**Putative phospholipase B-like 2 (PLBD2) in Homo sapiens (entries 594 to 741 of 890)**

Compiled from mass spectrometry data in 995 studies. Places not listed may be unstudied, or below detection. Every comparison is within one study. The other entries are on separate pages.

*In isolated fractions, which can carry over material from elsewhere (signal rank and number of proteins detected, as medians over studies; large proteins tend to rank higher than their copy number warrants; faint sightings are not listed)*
PANC-1 cells, culture medium	#140 of 1200 (1 study)
AsPC-1 cells, culture medium	#180 of 1300 (1 study)
LS1034 cells, culture medium	#410 of 5700 (1 study)
K562 cells, lysosomal insoluble fraction	#320 of 3600 (1 study)
HPDE H6c7 cells, culture medium	#140 of 510 (1 study)
pancreatic stellate cells, culture medium	#220 of 1100 (1 study)
MDA-MB-231 cells, culture medium	#350 of 2700 (3 studies, 220 to 420)
RKO cells, culture medium	#320 of 2200 (1 study)
metastatic melanoma tissue, extracellular vesicles	#530 of 6000 (1 study)
fibroblasts, organelles	#570 of 6700 (1 study)
fibroblasts, organelles (Homo sapiens with Murine respirovirus)	#660 of 6700 (1 study)
Caco-2 cells, culture medium	#380 of 2200 (1 study)
adipose-derived mesenchymal stromal cells, culture medium	#500 of 3700 (2 studies, 160 to 850)
Huh7 cells, culture medium	#320 of 1400 (1 study)
foreskin fibroblasts, cytoplasm	#660 of 5900 (1 study)
engineered vascular tissue, ECM-enriched extract (guanidine)	#820 of 7800 (1 study)
IMR-90 cells, soluble fraction	#790 of 7100 (1 study)
HT-29 cells, culture medium	#470 of 2200 (1 study)
NGP cells, plasma membrane	#780 of 5500 (1 study)
NB-EBC1 cells, plasma membrane	#760 of 5000 (1 study)
K562 cells, mitochondria insoluble fraction	#560 of 2700 (1 study)
ASC52telo cells, extracellular vesicles	#660 of 3700 (1 study)
LoVo cells, culture medium	#500 of 2100 (1 study)
adipocytes, mitochondria	#500 of 2000 (1 study)
SUIT-2 cells, culture medium	#490 of 1900 (1 study)
HCC4018 cells, culture medium	#430 of 1500 (1 study)
COLO 205 cells, culture medium	#540 of 2200 (1 study)
PC-3 cells, membranes	#840 of 4600 (1 study)
colorectal cancer organoids, culture medium	#760 of 3700 (1 study)
pancreatic ductal adenocarcinoma cells, secretome	#710 of 3100 (1 study)
colorectal cancer cell lines, culture medium	#840 of 4100 (1 study)
stem cells from human exfoliated deciduous teeth, culture medium	#610 of 2100 (1 study)
SK-N-BE(2)-C cells, plasma membrane	#930 of 4900 (1 study)
HT-29 cells, extracellular vesicles	#670 of 2300 (1 study)
3D bone model, culture medium	#670 of 2300 (1 study)
nasal epithelial cells, mucus	#900 of 4000 (1 study)
MIA PaCa-2 cells, culture medium	#720 of 2500 (3 studies, 130 to 740)
pancreatic cancer cell lines, culture medium	#930 of 4100 (1 study)
HUVEC, culture medium	#830 of 3100 (1 study)
NLF cells, plasma membrane	#980 of 4300 (1 study)
SW480 cells, culture medium	#1100 of 5100 (1 study)
SH-SY5Y cells, plasma membrane	#1100 of 4600 (1 study)
angular gyrus, sarkosyl-insoluble fraction	#1000 of 4000 (1 study)
HEK293F cells, microsomes	#1000 of 3500 (1 study)
cancer-associated fibroblasts, culture medium	#1100 of 4100 (1 study)
bronchial epithelial cells, mucus	#1100 of 4000 (1 study)
HCT116 cells, membranes	#1100 of 3800 (1 study)
HEK293 cells, mitochondria	#1500 of 6900 (3 studies, 790 to 1800)
NBL-S cells, plasma membrane	#1400 of 4800 (1 study)
fibroblasts, nucleus	#1900 of 6600 (1 study)
glioblastoma cells, mitochondria-associated membranes	#2200 of 7500 (1 study)

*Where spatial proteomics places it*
lysosome	U2OS cells, Flp-In 293 cells, MRC-5 cells, fibroblasts, HFFF2 cells, liver, HEK293 cells, SGBS adipocytes, SGBS preadipocytes, iNeurons, CFBE41o- cells, A549 cells

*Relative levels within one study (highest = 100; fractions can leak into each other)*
biliary tract cancer cell lines 100, pleura cancer cell lines 76, central nervous system cancer cell lines 62, autonomic ganglia cancer cell lines 62, down to haematopoietic and lymphoid cancer cell lines 16
HCC1569 cells 100, HCC1187 cells 81, MCF7 cells 79, SK-BR-3 cells 77, down to BT-549 cells 36
HCC1419 cells 100, MDA-MB-157 cells 64, MCF7 cells 62, HCC38 cells 61, down to SUM149PT cells 33
SUM185PE cells 100, HCC2157 cells 52, MDA-MB-231 cells 47, HCC1599 cells 43, down to BT-549 cells 28
cortical neurons 100, neural progenitor cells 26, induced pluripotent stem cells 16
hepatic stellate cells 100, liver sinusoidal endothelial cells 46, Kupffer cells 9, hepatocytes 2
foreskin fibroblasts 100, embryoid bodies 32, induced pluripotent stem cells 31
MM1 cells 100, NB4 cells 76, SIG-M5 cells 69, OCI-AML5 cells 63, down to SKM-1 cells 12
SK-MEL-3 cells 100, RPMI-7951 cells 52, SH-4 cells 50, G-361 cells 48, down to A375 cells 20
COG-LL-355h cells 100, A3 cells 87, CCRF-HSB-2 cells 79, REH cells 70, down to COG-LL-319h cells 16
TT cells 100, KYSE-270 cells 65, SU.86.86 cells 40, COR-L24 cells 25
foreskin fibroblasts 100, 2102Ep cells 45, embryonic stem cells 30
SK-N-AS cells 100, Jurkat cells 63, HEK293T cells 43, CAL-33 cells 35
stromal vascular fraction 100, adipocytes 46, white adipose tissue 40
RPE1 cells 100, U2OS cells 71, HCT116 cells 62, HEK293T cells 56
PLC/PRF/5 cells 100, HuH-6 cells 61, Huh7 cells 53, HepG2 cells 50, down to HLE cells 13
AsPC-1 cells 100, PANC-1 cells 52, MIA PaCa-2 cells 50, Panc 10.05 cells 44, down to SW1990 cells 14
PLC/PRF/5 cells 100, Huh-6 cells 61, Huh7 cells 53, HepG2 cells 50, down to HLE cells 13
CaOV3 cells 100, IGROV1 cells 56, JHOC-5 cells 53, SK-OV-3 cells 45, down to OVSAHO cells 25
fractions of neural stem cells: cytosol 100, whole 99, nucleus 32
MOLM-16 cells 100, NOMO-1 cells 46, K562 cells 27
MCF10A cells 100, MDA-MB-231 cells 27, BT-549 cells 2
fractions of HEK293T cells: SEC61b-positive ER membrane vesicles 100, microsomes 47, whole 29
fractions of MDA-MB-231 cells: large extracellular vesicles 100, motile vesicles 70, blebbisomes 48, small extracellular vesicles 18

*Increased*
6 Gy irradiation (48 h) vs untreated, in PBRM1 knockout cells — human 1BR3-hTERT immortalized fibroblasts — 2.2x (n=2)
22Rv1 prostate cancer cells vs benign RWPE-1 cells, both in MEM — human 22Rv1 prostate cancer cells vs human RWPE-1 benign prostate epithelial cells — 3.4x (n=3)
dexamethasone (1 µM, 48 h) vs untreated — human A549 lung adenocarcinoma cells — 2.8x (n=4)
doxycycline-induced EWSR1-FLI1 knockdown vs untreated — human A673 Ewing sarcoma cells with doxycycline-inducible EWSR1-FLI1 shRNA — 1.5x (n=3)
adrenocortical tumour vs normal adrenal tissue — adrenal gland tissue from children — 2.2x (n=32)
about 31-33 weeks vs about 20 weeks of gestation — albumin-depleted amniotic fluid from pregnant women — 1.3x (n=7)
about 31-33 weeks vs about 26 weeks of gestation — albumin-depleted amniotic fluid from pregnant women — 1.5x (n=7)
osteogenic induction for 14 days vs growth medium (day 0), mock control cells — human ASC/TERT1 adipose-derived mesenchymal stem cells carrying an empty vector — 1.7x (n=3)
paraquat (100 µM, 24 h) vs untreated — primary human brain microvascular endothelial cells — 1.8x (n=3)
hESC-macrophage engraftment vs no macrophages, day 3 — engineered cardiac microtissues from human embryonic stem cell-derived cardiomyocytes and fibroblasts — 1.9x (n=7)
hESC-macrophage engraftment vs no macrophages, day 14 — engineered cardiac microtissues from human embryonic stem cell-derived cardiomyocytes and fibroblasts — 2.3x (n=9)
TWS119 (7 µmol/L) vs DMSO — chronically stimulated human primary CD8+ T cells expanded in culture — 1.8x (n=3)
doxycycline-induced EWSR1-FLI1 knockdown vs untreated — human CHLA-10 Ewing sarcoma cells with doxycycline-inducible EWSR1-FLI1 shRNA — 1.6x (n=3)
wild-type anastellin (30 µM, 24 h) vs untreated — conditioned basal media from primary human coronary artery smooth muscle cells — 2.4x (n=3)
neurons vs neural progenitor cells — cortical neurons differentiated from human induced pluripotent stem cells vs neural progenitor cells differentiated from human induced pluripotent stem cells — 3.8x (n=6)
cortical organoids (IDMA medium) vs undifferentiated iPSCs — 10-week cortical organoids differentiated from human induced pluripotent stem cells vs human induced pluripotent stem cells (UCLiOO017-A-1 line) — 2x (n=3)
cortical organoids (BrainPhys medium) vs undifferentiated iPSCs — 10-week cortical organoids differentiated from human induced pluripotent stem cells vs human induced pluripotent stem cells (UCLiOO017-A-1 line) — 2.6x (n=3)
Torin plus ATR inhibitor vs Torin alone — cultured human cells (FamB set) — 1.4x (n=4)
LIN28B siRNA vs non-targeting control siRNA — human Daoy medulloblastoma cells — 1.6x (n=3)
14 days of differentiation (PBS) vs undifferentiated — human neural stem cells differentiated in culture for 14 days vs human neural stem cells in culture — 1.7x (n=3)
60 days of differentiation vs undifferentiated stem cells — human neocortex-derived neuroepithelial stem cell cultures — 2.1x (n=3)
90 days of differentiation vs undifferentiated stem cells — human neocortex-derived neuroepithelial stem cell cultures — 2.5x (n=3)
doxycycline-induced EWSR1-FLI1 knockdown vs untreated — human EW-1 Ewing sarcoma cells with doxycycline-inducible EWSR1-FLI1 shRNA — 1.8x (n=3)
doxycycline-induced EWSR1-FLI1 knockdown vs untreated — human EW-22 Ewing sarcoma cells with doxycycline-inducible EWSR1-FLI1 shRNA — 1.5x (n=3)
doxycycline-induced EWSR1-ERG knockdown vs untreated — human EW-3 Ewing sarcoma cells with doxycycline-inducible EWSR1-ERG shRNA — 1.7x (n=3)
5 µM DDI199 (48 h) vs untreated — patient-derived GNS166 glioma stem cells — 2.7x (n=3)
5 µM FRB44 vs untreated — patient-derived GNS166 glioma stem cells cultured as adherent neural stem cell cultures — 1.6x (n=4)
YRDC knockdown vs control knockdown, both in high threonine medium — human GSC456 glioblastoma stem cells — 1.7x (n=4)
gefitinib-resistant HCC827/GR vs parental HCC827 — human HCC827 lung adenocarcinoma cells — 2.6x (n=3)
TGFB1 (10 ng/mL, 48 h) vs untreated — human HCCLM3 hepatocellular carcinoma cells — 1.9x (n=3)
ATPAF1, ATPAF2 and FMC1 triple knockout vs wild type — mitoplasts from human HEK293 cells — 1.6x (n=2)
cysteine-free vs cysteine-containing medium, LRRC58 siRNA — human HEK293T cells — 1.6x (n=3)
14 days on 2D polystyrene vs day 0 — CD34-positive hematopoietic stem cells from mobilized peripheral blood of healthy donors, expanded in vitro — 2x (n=4)
14 days on 3D PDMS scaffolds vs day 0 — CD34-positive hematopoietic stem cells from mobilized peripheral blood of healthy donors, expanded in vitro — 2.2x (n=4)
PNPLA3-I148M vs wild-type PNPLA3, both treated with oleic acid for 16 h — human Hep3B hepatoma cells with endogenous PNPLA3 (HiBiT-tagged) — 1.3x (n=8)
day 12 of HC3X differentiation vs day 0 undifferentiated — human induced pluripotent stem cells undergoing hepatogenic differentiation — 3x (n=4)
day 20 of HC3X differentiation vs day 0 undifferentiated — human induced pluripotent stem cells undergoing hepatogenic differentiation — 2.4x (n=4)
venetoclax-azacitidine resistant subline vs parental — human HL-60 acute myeloid leukemia cells — 1.7x (n=4)
sodium butyrate (0.5 mM, 5 days) vs undifferentiated — human HL-60 clone 15 cells — 1.8x (n=4)
sodium butyrate plus IL-5 (5 days) vs undifferentiated — human HL-60 clone 15 cells — 1.9x (n=4)
PSTK knockout vs wild type — human HT-1080 cells — 1.5x (n=5)
PHD2 and GSTP1 double knockout vs control — human HT29 colorectal cancer cells — 2.7x (n=3)
ADAM15 siRNA knockdown vs non-targeting control siRNA — serum-free conditioned medium of human HTB94 chondrosarcoma cells — 1.7x (n=3)
ionizing radiation-induced senescence vs proliferating cells — human hTERT RPE-1 retinal pigment epithelial cells — 3.7x (n=4)
replicative senescent vs proliferative — NP-40-insoluble fraction of human IMR90 lung fibroblasts — 1.6x (n=4)
replicative senescent vs proliferative — NP-40-soluble fraction of human IMR90 lung fibroblasts — 1.6x (n=4)
replicative senescent vs proliferative, both ATP-supplemented — NP-40-soluble fraction of human IMR90 lung fibroblasts — 1.8x (n=4)
replicative senescent vs proliferative — total lysate of human IMR90 lung fibroblasts — 1.8x (n=4)
replicative senescence vs proliferative, both treated with 8 uM Bortezomib for 4 h — human IMR90 lung fibroblasts — 1.5x (n=4)
induced hepatocytes vs iPSCs, both control — induced hepatocytes differentiated from human iPSCs in culture vs human induced pluripotent stem cells — 2.7x (n=5)
Ngn2-induced neurons (18 days) vs hiPSCs — human hiPSC-derived Ngn2-induced neurons vs human hiPSCs — 2.8x (n=2)
day 2 vs day 0 of neuronal differentiation — H9 human embryonic stem cells differentiating into induced neurons by NGN2 induction — 1.6x (n=2)
day 4 vs day 0 of neuronal differentiation — H9 human embryonic stem cells differentiating into induced neurons by NGN2 induction — 1.6x (n=2)
day 6 vs day 0 of neuronal differentiation — H9 human embryonic stem cells differentiating into induced neurons by NGN2 induction — 1.7x (n=2)
day 8 vs day 0 of neuronal differentiation — H9 human embryonic stem cells differentiating into induced neurons by NGN2 induction — 1.6x (n=2); this study has 3 more such comparisons
9 days of differentiation vs undifferentiated iPSCs — human iPSC-derived NGN2-induced glial-free excitatory neurons (igNeurons) differentiated from iPSCs — 5x (n=3)
day 40 neurons vs undifferentiated iPSCs — human iPSC-derived NGN2-induced glial-free excitatory neurons (igNeurons) differentiated from iPSCs — 4.1x (n=3)
day 7 of neuronal induction vs undifferentiated iPSCs — human iPSC-derived cells carrying doxycycline-inducible NGN2, cultured feeder-free — 6.8x (n=3)
day 14 of neuronal induction vs undifferentiated iPSCs — human iPSC-derived cells carrying doxycycline-inducible NGN2, cultured feeder-free — 5x (n=3)
day 60 vs day 5 of maturation, cTnC D65A mutant — human iPSC-derived cardiomyocytes — 6.6x (n=3)
day 17 of differentiation vs day 0 — human induced pluripotent stem cells differentiated into keratinocytes in culture — 2.4x (n=5)
day 3 of neuronal differentiation vs undifferentiated iPSCs — human KOLF2.1J iPSCs differentiated into neurons in culture — 2.2x (n=5)
day 7 of neuronal differentiation vs undifferentiated iPSCs — human KOLF2.1J iPSCs differentiated into neurons in culture — 2x (n=5)
day 10 of neuronal differentiation vs undifferentiated iPSCs — human KOLF2.1J iPSCs differentiated into neurons in culture — 2.4x (n=5)
day 14 of neuronal differentiation vs undifferentiated iPSCs — human KOLF2.1J iPSCs differentiated into neurons in culture — 2.1x (n=5)
day 21 of neuronal differentiation vs undifferentiated iPSCs — human KOLF2.1J iPSCs differentiated into neurons in culture — 1.8x (n=5)
day 5 vs day 0 of doxycycline-induced NGN3 differentiation — human NGN3-inducible iPSC-derived neurons (NGN3m line) differentiated in culture — 2.9x (n=3)
day 5 vs day 3 of doxycycline-induced NGN3 differentiation — human NGN3-inducible iPSC-derived neurons (NGN3m line) differentiated in culture — 2x (n=3)
day 13 of differentiation vs day 0 iPSCs — human Ff-I01 iPSCs differentiated into hepatocyte-like cells in 2D culture — 1.3x (n=3)
day 17 of differentiation vs day 0 iPSCs — human Ff-I01 iPSCs differentiated into hepatocyte-like cells in 2D culture — 3.6x (n=2)
day 21 of differentiation vs day 0 iPSCs — human Ff-I01 iPSCs differentiated into hepatocyte-like cells in 2D culture — 3.2x (n=3)
MYLIP knockdown vs non-targeting control — lysosomes isolated by Lyso-IP from human K562 CRISPRi cells (total lysosomal extract) — 1.6x (n=3)